# H2afz (Histone H2A) in Rattus norvegicus

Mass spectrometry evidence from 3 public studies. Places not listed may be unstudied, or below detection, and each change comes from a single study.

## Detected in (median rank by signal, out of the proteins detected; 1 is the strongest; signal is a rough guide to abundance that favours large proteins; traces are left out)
• periodontal ligament [no. 6 of 600 (1 study)]
• R28 cells [no. 1100 of 4200 (1 study)]
• spermatids [no. 1600 of 4200 (1 study)]
• spermatocytes [no. 1800 of 4300 (1 study)]
• Sertoli cells [no. 1800 of 4400 (1 study)]